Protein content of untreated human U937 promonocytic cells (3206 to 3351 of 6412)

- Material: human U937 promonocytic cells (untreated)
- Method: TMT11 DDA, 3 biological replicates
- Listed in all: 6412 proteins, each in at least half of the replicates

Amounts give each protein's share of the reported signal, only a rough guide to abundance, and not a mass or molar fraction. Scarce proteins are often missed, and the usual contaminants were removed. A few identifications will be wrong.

{"Rank": 3206, "Gene": "NABP2", "Name": "SOSS complex subunit B1", "Abundance (ppm)": 33}
{"Rank": 3207, "Gene": "H3Y2", "Name": "Histone H3.X", "Abundance (ppm)": 33}
{"Rank": 3208, "Gene": "ACTR8", "Name": "Actin-related protein 8", "Abundance (ppm)": 33}
{"Rank": 3209, "Gene": "GFM2", "Name": "Ribosome-releasing factor 2, mitochondrial", "Abundance (ppm)": 33}
{"Rank": 3210, "Gene": "NCK2", "Name": "Cytoplasmic protein NCK2", "Abundance (ppm)": 33}
{"Rank": 3211, "Gene": "DENND10", "Name": "DENN domain-containing protein 10", "Abundance (ppm)": 33}
{"Rank": 3212, "Gene": "CENPB", "Name": "Major centromere autoantigen B", "Abundance (ppm)": 33}
{"Rank": 3213, "Gene": "CD53", "Name": "Leukocyte surface antigen CD53", "Abundance (ppm)": 33}
{"Rank": 3214, "Gene": "RBMS1", "Name": "RNA-binding motif, single-stranded-interacting protein 1", "Abundance (ppm)": 33}
{"Rank": 3215, "Gene": "TRMT2A", "Name": "tRNA (uracil-5-)-methyltransferase homolog A", "Abundance (ppm)": 33}
{"Rank": 3216, "Gene": "AK6", "Name": "Adenylate kinase isoenzyme 6", "Abundance (ppm)": 33}
{"Rank": 3217, "Gene": "ATXN3", "Name": "Ataxin-3", "Abundance (ppm)": 33}
{"Rank": 3218, "Gene": "HAUS6", "Name": "HAUS augmin-like complex subunit 6", "Abundance (ppm)": 33}
{"Rank": 3219, "Gene": "RAMAC", "Name": "RNA guanine-N7 methyltransferase activating subunit", "Abundance (ppm)": 33}
{"Rank": 3220, "Gene": "INTS2", "Name": "Integrator complex subunit 2", "Abundance (ppm)": 33}
{"Rank": 3221, "Gene": "TM9SF4", "Name": "Transmembrane 9 superfamily member 4", "Abundance (ppm)": 33}
{"Rank": 3222, "Gene": "PFDN4", "Name": "Prefoldin subunit 4", "Abundance (ppm)": 33}
{"Rank": 3223, "Gene": "TSPO", "Name": "Translocator protein", "Abundance (ppm)": 33}
{"Rank": 3224, "Gene": "ABCD1", "Name": "ATP-binding cassette sub-family D member 1", "Abundance (ppm)": 33}
{"Rank": 3225, "Gene": "PLEKHD1", "Name": "Pleckstrin homology domain-containing family D member 1", "Abundance (ppm)": 33}
{"Rank": 3226, "Gene": "HS1BP3", "Name": "HCLS1-binding protein 3", "Abundance (ppm)": 33}
{"Rank": 3227, "Gene": "SCAF8", "Name": "SR-related and CTD-associated factor 8", "Abundance (ppm)": 33}
{"Rank": 3228, "Gene": "NOL9", "Name": "Polynucleotide 5'-hydroxyl-kinase NOL9", "Abundance (ppm)": 33}
{"Rank": 3229, "Gene": "UBA52", "Name": "Ubiquitin-ribosomal protein eL40 fusion protein", "Abundance (ppm)": 33}
{"Rank": 3230, "Gene": "BCL10", "Name": "B-cell lymphoma/leukemia 10", "Abundance (ppm)": 33}
{"Rank": 3231, "Gene": "RINT1", "Name": "RAD50-interacting protein 1", "Abundance (ppm)": 33}
{"Rank": 3232, "Gene": "ZNF609", "Name": "Zinc finger protein 609", "Abundance (ppm)": 33}
{"Rank": 3233, "Gene": "DAP3", "Name": "Small ribosomal subunit protein mS29", "Abundance (ppm)": 33}
{"Rank": 3234, "Gene": "BECN1", "Name": "Beclin-1", "Abundance (ppm)": 33}
{"Rank": 3235, "Gene": "ACOX3", "Name": "Peroxisomal acyl-coenzyme A oxidase 3", "Abundance (ppm)": 33}
{"Rank": 3236, "Gene": "TUBB2B", "Name": "Tubulin beta-2B chain", "Abundance (ppm)": 33}
{"Rank": 3237, "Gene": "ZNF787", "Name": "Zinc finger protein 787", "Abundance (ppm)": 33}
{"Rank": 3238, "Gene": "SPAG5", "Name": "Sperm-associated antigen 5", "Abundance (ppm)": 33}
{"Rank": 3239, "Gene": "CHTF18", "Name": "Chromosome transmission fidelity protein 18 homolog", "Abundance (ppm)": 33}
{"Rank": 3240, "Gene": "SDF2", "Name": "Stromal cell-derived factor 2", "Abundance (ppm)": 33}
{"Rank": 3241, "Gene": "CD99", "Name": "CD99 antigen", "Abundance (ppm)": 33}
{"Rank": 3242, "Gene": "H6PD", "Name": "GDH/6PGL endoplasmic bifunctional protein", "Abundance (ppm)": 33}
{"Rank": 3243, "Gene": "PHKG2", "Name": "Phosphorylase b kinase gamma catalytic chain, liver/testis isoform", "Abundance (ppm)": 32}
{"Rank": 3244, "Gene": "GINS3", "Name": "DNA replication complex GINS protein PSF3", "Abundance (ppm)": 32}
{"Rank": 3245, "Gene": "NMI", "Name": "N-myc-interactor", "Abundance (ppm)": 32}
{"Rank": 3246, "Gene": "INPP5B", "Name": "Type II inositol 1,4,5-trisphosphate 5-phosphatase", "Abundance (ppm)": 32}
{"Rank": 3247, "Gene": "KATNB1", "Name": "Katanin p80 WD40 repeat-containing subunit B1", "Abundance (ppm)": 32}
{"Rank": 3248, "Gene": "CLCC1", "Name": "Chloride channel CLIC-like protein 1", "Abundance (ppm)": 32}
{"Rank": 3249, "Gene": "NDUFB3", "Name": "NADH dehydrogenase [ubiquinone] 1 beta subcomplex subunit 3", "Abundance (ppm)": 32}
{"Rank": 3250, "Gene": "SMG9", "Name": "Nonsense-mediated mRNA decay factor SMG9", "Abundance (ppm)": 32}
{"Rank": 3251, "Gene": "SLC7A1", "Name": "High affinity cationic amino acid transporter 1", "Abundance (ppm)": 32}
{"Rank": 3252, "Gene": "RILPL2", "Name": "RILP-like protein 2", "Abundance (ppm)": 32}
{"Rank": 3253, "Gene": "HAUS5", "Name": "HAUS augmin-like complex subunit 5", "Abundance (ppm)": 32}
{"Rank": 3254, "Gene": "INTS7", "Name": "Integrator complex subunit 7", "Abundance (ppm)": 32}
{"Rank": 3255, "Gene": "PCF11", "Name": "Pre-mRNA cleavage complex 2 protein Pcf11", "Abundance (ppm)": 32}
{"Rank": 3256, "Gene": "NRF1", "Name": "Nuclear respiratory factor 1", "Abundance (ppm)": 32}
{"Rank": 3257, "Gene": "GEMIN2", "Name": "Gem-associated protein 2", "Abundance (ppm)": 32}
{"Rank": 3258, "Gene": "SPOUT1", "Name": "28S rRNA (uridine-N(3))-methyltransferase", "Abundance (ppm)": 32}
{"Rank": 3259, "Gene": "UIMC1", "Name": "BRCA1-A complex subunit RAP80", "Abundance (ppm)": 32}
{"Rank": 3260, "Gene": "SRBD1", "Name": "S1 RNA-binding domain-containing protein 1", "Abundance (ppm)": 32}
{"Rank": 3261, "Gene": "RBMXL1", "Name": "RNA binding motif protein, X-linked-like-1", "Abundance (ppm)": 32}
{"Rank": 3262, "Gene": "YTHDF3", "Name": "YTH domain-containing family protein 3", "Abundance (ppm)": 32}
{"Rank": 3263, "Gene": "PTGR3", "Name": "Prostaglandin reductase 3", "Abundance (ppm)": 32}
{"Rank": 3264, "Gene": "KATNA1", "Name": "Katanin p60 ATPase-containing subunit A1", "Abundance (ppm)": 32}
{"Rank": 3265, "Gene": "VPS35L", "Name": "VPS35 endosomal protein-sorting factor-like", "Abundance (ppm)": 32}
{"Rank": 3266, "Gene": "ARFGAP1", "Name": "ADP-ribosylation factor GTPase-activating protein 1", "Abundance (ppm)": 32}
{"Rank": 3267, "Gene": "FDXR", "Name": "NADPH:adrenodoxin oxidoreductase, mitochondrial", "Abundance (ppm)": 32}
{"Rank": 3268, "Gene": "LANCL2", "Name": "LanC-like protein 2", "Abundance (ppm)": 32}
{"Rank": 3269, "Gene": "MRPS6", "Name": "Small ribosomal subunit protein bS6m", "Abundance (ppm)": 32}
{"Rank": 3270, "Gene": "INTS12", "Name": "Integrator complex subunit 12", "Abundance (ppm)": 32}
{"Rank": 3271, "Gene": "PRKD2", "Name": "Serine/threonine-protein kinase D2", "Abundance (ppm)": 32}
{"Rank": 3272, "Gene": "TRAPPC13", "Name": "Trafficking protein particle complex subunit 13", "Abundance (ppm)": 32}
{"Rank": 3273, "Gene": "IFT27", "Name": "Intraflagellar transport protein 27 homolog", "Abundance (ppm)": 32}
{"Rank": 3274, "Gene": "RIC8A", "Name": "Chaperone Ric-8A", "Abundance (ppm)": 32}
{"Rank": 3275, "Gene": "AVEN", "Name": "Cell death regulator Aven", "Abundance (ppm)": 32}
{"Rank": 3276, "Gene": "TDP1", "Name": "Tyrosyl-DNA phosphodiesterase 1", "Abundance (ppm)": 31}
{"Rank": 3277, "Gene": "IKBKB", "Name": "Inhibitor of nuclear factor kappa-B kinase subunit beta", "Abundance (ppm)": 31}
{"Rank": 3278, "Gene": "RABGAP1", "Name": "Rab GTPase-activating protein 1", "Abundance (ppm)": 31}
{"Rank": 3279, "Gene": "CRELD2", "Name": "Protein disulfide isomerase CRELD2", "Abundance (ppm)": 31}
{"Rank": 3280, "Gene": "RAB5A", "Name": "Ras-related protein Rab-5A", "Abundance (ppm)": 31}
{"Rank": 3281, "Gene": "DMAP1", "Name": "DNA methyltransferase 1-associated protein 1", "Abundance (ppm)": 31}
{"Rank": 3282, "Gene": "TONSL", "Name": "Tonsoku-like protein", "Abundance (ppm)": 31}
{"Rank": 3283, "Gene": "ERMP1", "Name": "Endoplasmic reticulum metallopeptidase 1", "Abundance (ppm)": 31}
{"Rank": 3284, "Gene": "TEX10", "Name": "Testis-expressed protein 10", "Abundance (ppm)": 31}
{"Rank": 3285, "Gene": "GPD2", "Name": "Glycerol-3-phosphate dehydrogenase, mitochondrial", "Abundance (ppm)": 31}
{"Rank": 3286, "Gene": "SLC35B2", "Name": "Adenosine 3'-phospho 5'-phosphosulfate transporter 1", "Abundance (ppm)": 31}
{"Rank": 3287, "Gene": "ARL6IP1", "Name": "ADP-ribosylation factor-like protein 6-interacting protein 1", "Abundance (ppm)": 31}
{"Rank": 3288, "Gene": "MOB3A", "Name": "MOB kinase activator 3A", "Abundance (ppm)": 31}
{"Rank": 3289, "Gene": "SMPD4", "Name": "Sphingomyelin phosphodiesterase 4", "Abundance (ppm)": 31}
{"Rank": 3290, "Gene": "SETD2", "Name": "Histone-lysine N-methyltransferase SETD2", "Abundance (ppm)": 31}
{"Rank": 3291, "Gene": "RAB37", "Name": "Ras-related protein Rab-37", "Abundance (ppm)": 31}
{"Rank": 3292, "Gene": "SGF29", "Name": "SAGA-associated factor 29", "Abundance (ppm)": 31}
{"Rank": 3293, "Gene": "DHRS7B", "Name": "Dehydrogenase/reductase SDR family member 7B", "Abundance (ppm)": 31}
{"Rank": 3294, "Gene": "CLP1", "Name": "Polyribonucleotide 5'-hydroxyl-kinase Clp1", "Abundance (ppm)": 31}
{"Rank": 3295, "Gene": "TIMM21", "Name": "Mitochondrial import inner membrane translocase subunit Tim21", "Abundance (ppm)": 31}
{"Rank": 3296, "Gene": "MED12", "Name": "Mediator of RNA polymerase II transcription subunit 12", "Abundance (ppm)": 31}
{"Rank": 3297, "Gene": "RASGRP2", "Name": "RAS guanyl-releasing protein 2", "Abundance (ppm)": 31}
{"Rank": 3298, "Gene": "MTMR9", "Name": "Myotubularin-related protein 9", "Abundance (ppm)": 31}
{"Rank": 3299, "Gene": "IPO13", "Name": "Importin-13", "Abundance (ppm)": 31}
{"Rank": 3300, "Gene": "GID8", "Name": "Glucose-induced degradation protein 8 homolog", "Abundance (ppm)": 31}
{"Rank": 3301, "Gene": "ELP6", "Name": "Elongator complex protein 6", "Abundance (ppm)": 31}
{"Rank": 3302, "Gene": "CPVL", "Name": "Probable serine carboxypeptidase CPVL", "Abundance (ppm)": 31}
{"Rank": 3303, "Gene": "RAB33A", "Name": "Ras-related protein Rab-33A", "Abundance (ppm)": 31}
{"Rank": 3304, "Gene": "GMPPA", "Name": "Mannose-1-phosphate guanylyltransferase regulatory subunit alpha", "Abundance (ppm)": 31}
{"Rank": 3305, "Gene": "RBM34", "Name": "RNA-binding protein 34", "Abundance (ppm)": 31}
{"Rank": 3306, "Gene": "PUM3", "Name": "Pumilio homolog 3", "Abundance (ppm)": 31}
{"Rank": 3307, "Gene": "URB2", "Name": "Unhealthy ribosome biogenesis protein 2 homolog", "Abundance (ppm)": 31}
{"Rank": 3308, "Gene": "PI4KA", "Name": "Phosphatidylinositol 4-kinase alpha", "Abundance (ppm)": 31}
{"Rank": 3309, "Gene": "WDR44", "Name": "WD repeat-containing protein 44", "Abundance (ppm)": 31}
{"Rank": 3310, "Gene": "JUNB", "Name": "Transcription factor JunB", "Abundance (ppm)": 31}
{"Rank": 3311, "Gene": "CCNK", "Name": "Cyclin-K", "Abundance (ppm)": 31}
{"Rank": 3312, "Gene": "TSR2", "Name": "Pre-rRNA-processing protein TSR2 homolog", "Abundance (ppm)": 31}
{"Rank": 3313, "Gene": "PEA15", "Name": "Astrocytic phosphoprotein PEA-15", "Abundance (ppm)": 31}
{"Rank": 3314, "Gene": "ANKZF1", "Name": "tRNA endonuclease ANKZF1", "Abundance (ppm)": 31}
{"Rank": 3315, "Gene": "CHP1", "Name": "Calcineurin B homologous protein 1", "Abundance (ppm)": 31}
{"Rank": 3316, "Gene": "ZNF330", "Name": "Zinc finger protein 330", "Abundance (ppm)": 31}
{"Rank": 3317, "Gene": "FGD3", "Name": "FYVE, RhoGEF and PH domain-containing protein 3", "Abundance (ppm)": 31}
{"Rank": 3318, "Gene": "KDM5C", "Name": "Lysine-specific demethylase 5C", "Abundance (ppm)": 31}
{"Rank": 3319, "Gene": "DNAJC19", "Name": "Mitochondrial import inner membrane translocase subunit TIM14", "Abundance (ppm)": 31}
{"Rank": 3320, "Gene": "SERF2", "Name": "Small EDRK-rich factor 2", "Abundance (ppm)": 31}
{"Rank": 3321, "Gene": "MRPS12", "Name": "Small ribosomal subunit protein uS12m", "Abundance (ppm)": 31}
{"Rank": 3322, "Gene": "CDK9", "Name": "Cyclin-dependent kinase 9", "Abundance (ppm)": 31}
{"Rank": 3323, "Gene": "MRPL2", "Name": "Large ribosomal subunit protein uL2m", "Abundance (ppm)": 30}
{"Rank": 3324, "Gene": "COX7A2L", "Name": "Cytochrome c oxidase subunit 7A2-like, mitochondrial", "Abundance (ppm)": 30}
{"Rank": 3325, "Gene": "CTSH", "Name": "Pro-cathepsin H", "Abundance (ppm)": 30}
{"Rank": 3326, "Gene": "RNF2", "Name": "E3 ubiquitin-protein ligase RING2", "Abundance (ppm)": 30}
{"Rank": 3327, "Gene": "IMP4", "Name": "U3 small nucleolar ribonucleoprotein protein IMP4", "Abundance (ppm)": 30}
{"Rank": 3328, "Gene": "MNAT1", "Name": "CDK-activating kinase assembly factor MAT1", "Abundance (ppm)": 30}
{"Rank": 3329, "Gene": "ABHD11", "Name": "sn-1-specific diacylglycerol lipase ABHD11", "Abundance (ppm)": 30}
{"Rank": 3330, "Gene": "CSTF2T", "Name": "Cleavage stimulation factor subunit 2 tau variant", "Abundance (ppm)": 30}
{"Rank": 3331, "Gene": "PLEKHA2", "Name": "Pleckstrin homology domain-containing family A member 2", "Abundance (ppm)": 30}
{"Rank": 3332, "Gene": "GCSH", "Name": "Glycine cleavage system H protein, mitochondrial", "Abundance (ppm)": 30}
{"Rank": 3333, "Gene": "SRPK2", "Name": "SRSF protein kinase 2", "Abundance (ppm)": 30}
{"Rank": 3334, "Gene": "C19orf53", "Name": "Leydig cell tumor 10 kDa protein homolog", "Abundance (ppm)": 30}
{"Rank": 3335, "Gene": "INTS14", "Name": "Integrator complex subunit 14", "Abundance (ppm)": 30}
{"Rank": 3336, "Gene": "PDCD2", "Name": "Programmed cell death protein 2", "Abundance (ppm)": 30}
{"Rank": 3337, "Gene": "DCAF13", "Name": "DDB1- and CUL4-associated factor 13", "Abundance (ppm)": 30}
{"Rank": 3338, "Gene": "MIEN1", "Name": "Migration and invasion enhancer 1", "Abundance (ppm)": 30}
{"Rank": 3339, "Gene": "LGALS3", "Name": "Galectin-3", "Abundance (ppm)": 30}
{"Rank": 3340, "Gene": "MIA2", "Name": "Melanoma inhibitory activity protein 2", "Abundance (ppm)": 30}
{"Rank": 3341, "Gene": "GAN", "Name": "Gigaxonin", "Abundance (ppm)": 30}
{"Rank": 3342, "Gene": "SAR1B", "Name": "Small COPII coat GTPase SAR1B", "Abundance (ppm)": 30}
{"Rank": 3343, "Gene": "IMP3", "Name": "U3 small nucleolar ribonucleoprotein protein IMP3", "Abundance (ppm)": 30}
{"Rank": 3344, "Gene": "GCHFR", "Name": "GTP cyclohydrolase 1 feedback regulatory protein", "Abundance (ppm)": 30}
{"Rank": 3345, "Gene": "ENO2", "Name": "Gamma-enolase", "Abundance (ppm)": 30}
{"Rank": 3346, "Gene": "TMED4", "Name": "Transmembrane emp24 domain-containing protein 4", "Abundance (ppm)": 30}
{"Rank": 3347, "Gene": "RING1", "Name": "E3 ubiquitin-protein ligase RING1", "Abundance (ppm)": 30}
{"Rank": 3348, "Gene": "ANKRD54", "Name": "Ankyrin repeat domain-containing protein 54", "Abundance (ppm)": 30}
{"Rank": 3349, "Gene": "WASH2P", "Name": "WAS protein family homolog 2", "Abundance (ppm)": 30}
{"Rank": 3350, "Gene": "SPAG7", "Name": "Sperm-associated antigen 7", "Abundance (ppm)": 30}
{"Rank": 3351, "Gene": "RPP40", "Name": "Ribonuclease P protein subunit p40", "Abundance (ppm)": 30}